# Whole-cell proteome of a Burkholderia cenocepacia K56-2 BCAM0505 deletion mutant versus wild type

BCAM0505 is one of the few Burkholderia cenocepacia glycoproteins whose amount drops when O-glycosylation is abolished, and its function is not known. A markerless deletion of BCAM0505 in strain K56-2 was compared with the parental strain by label-free DIA proteomics of whole cells.

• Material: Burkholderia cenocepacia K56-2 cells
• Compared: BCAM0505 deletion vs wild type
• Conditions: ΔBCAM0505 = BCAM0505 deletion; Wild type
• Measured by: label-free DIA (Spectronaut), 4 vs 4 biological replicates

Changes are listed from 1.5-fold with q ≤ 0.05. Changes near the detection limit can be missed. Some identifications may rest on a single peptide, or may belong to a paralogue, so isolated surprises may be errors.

Of 3852 proteins tested, 20 were higher and 43 lower in “ΔBCAM0505” than in “Wild type”.

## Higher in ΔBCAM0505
• Uncharacterized protein (B4EHB8) [3.6x, 4/4 agree]
• peptidase Do (B4EA13) [3x, 4/4 agree]
• penicillin-binding protein, transpeptidase domain protein (B4EID8) [3x, 4/4 agree]
• glycerophosphodiester phosphodiesterase family protein (B4EIH2) [2.8x, 4/4 agree]
• efflux transporter, outer membrane factor lipoprotein, NodT family (B4E7L6) [2.7x, 4/4 agree]
• HD domain protein (B4E9T7) [2.7x, 4/4 agree]
• 2-aminoethylphosphonate ABC transporter, 2-aminoethylphosphonate binding protein (B4EJ51) [2.5x, 4/4 agree]
• putative ParB-like nuclease (B4EES9) [2.4x, 4/4 agree]
• efflux pump membrane protein (B4E7L5) [2.4x, 4/4 agree]
• Exported protein (B4EA12) [2.3x, 4/4 agree]
• LysR family regulatory protein (BCAM1453) [2x, 4/4 agree]
• FAD linked oxidase, C-terminal domain protein (B4EPH5) [1.8x, 3/3 agree]
• Uncharacterized protein (B4EEP6) [1.7x, 4/4 agree]

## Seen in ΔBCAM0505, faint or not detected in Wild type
• Putative exported protein (BCAL0608) [4/4 replicates]
• Exported protein (B4EN72) [4/4 replicates]
• LysR substrate binding domain protein (B4E965) [4/4 replicates]
• putative 2',3'-cyclic-nucleotide 2'-phosphodiesterase (B4E9P6) [4/4 replicates]
• protein IolH (B4E700) [4/4 replicates]
• alkaline phosphatase family protein (B4EJB0) [4/4 replicates]
• ABC transporter, permease protein (B4EBS4) [4/4 replicates]

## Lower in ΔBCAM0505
• thermolysin metallopeptidase, catalytic domain protein (B4ENF7) [19x, 4/4 agree]
• DUF883 domain-containing protein (BCAL3193) [6.6x, 4/4 agree]
• HlyD family secretion protein (B4EIB6) [5.8x, 2/2 agree]
• Glycosyltransferase (BCAL3234) [4.9x, 2/2 agree]
• Hypothetical phage protein (BCAM1882) [2.7x, 4/4 agree]
• flagellar protein FliS (B4E818) [2.5x, 4/4 agree]
• cyclic nucleotide-binding domain protein (B4EM78) [2.3x, 4/4 agree]
• phosphoenolpyruvate mutase (443601408) [2.3x, 4/4 agree]
• Phage DNA transposition protein (B4E887) [2.3x, 4/4 agree]
• flagellar biosynthesis sigma factor (B4EE69) [2.3x, 4/4 agree]
• Hypothetical phage protein (B4E873) [2.2x, 4/4 agree]
• putative lipoprotein (B4E829) [2.2x, 4/4 agree]
• Mu-like prophage FluMu protein gp41 (B4E865) [2.2x, 4/4 agree]
• tetratricopeptide repeat protein (B4EDI5) [2.1x, 4/4 agree]
• hypothetical protein BURCENK562V_B0326 (443593562) [2.1x, 4/4 agree]
• 3-hydroxyacyl-CoA dehydrogenase, NAD binding domain protein (B4EEH2) [2.1x, 4/4 agree]
• four helix bundle sensory module for signal transduction (B4EK35) [2x, 4/4 agree]
• methyl-accepting chemotaxis protein signaling domain protein (B4EM81) [2x, 4/4 agree]
• Putative peptidoglycan-binding membrane protein (BCAM0996) [2x, 4/4 agree]
• inclusion body protein (B4EII9) [1.9x, 4/4 agree]
• DegT/DnrJ/EryC1/StrS aminotransferase family protein (B4EDI4) [1.9x, 4/4 agree]
• Putative exported protein (BCAM0900) [1.8x, 4/4 agree]
• flagellar assembly protein FliH (B4E814) [1.8x, 4/4 agree]
• Hypothetical phage protein (BCAM1881) [1.8x, 4/4 agree]
• Uncharacterized protein (B4EP64) [1.8x, 4/4 agree]
• Flagellum-specific ATP synthase FliI (fliI) [1.8x, 4/4 agree]
• acid phosphatase AcpA (B4EK38) [1.7x, 4/4 agree]
• Methyltransferase FkbM domain-containing protein (B4ENF8) [1.7x, 4/4 agree]
• LysR substrate binding domain protein (443591938) [1.7x, 4/4 agree]
• inclusion body protein (B4EII8) [1.7x, 4/4 agree]
• asparaginase (B4EHT1) [1.7x, 4/4 agree]
• CBS domain protein (B4E7H0) [1.7x, 4/4 agree]
• methyltransferase CheR, SAM binding domain protein (B4EE57) [1.6x, 4/4 agree]
• beta-hydroxyacyl-(acyl-carrier-protein) dehydratase FabZ (B4ECM0) [1.6x, 4/4 agree]
• septum site-determining protein MinD (443591023) [1.5x, 4/4 agree]
• OmpW family protein (B4EAC8) [1.5x, 4/4 agree]
• transcriptional regulator, AsnC family (B4E9I8) [1.5x, 4/4 agree]
• type II/IV secretion system protein (B4E826) [1.5x, 4/4 agree]

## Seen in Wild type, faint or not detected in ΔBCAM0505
• BON domain protein (B4EK07) [4/4 replicates]
• integrase core domain protein (B4EP42) [4/4 replicates]
• TonB-dependent receptor (B4EK34) [4/4 replicates]
• ABC-2 family transporter protein (B4EIB5) [4/4 replicates]
• ABC-2 family transporter protein (B4EIB4) [4/4 replicates]

A secreted thermolysin-family metallopeptidase drops strongly, while several flagellar proteins (FliS, FliH, FliI and the flagellar sigma factor) and some prophage proteins fall only about two-fold. Rises include the periplasmic protease Do, a penicillin-binding protein and parts of an efflux pump.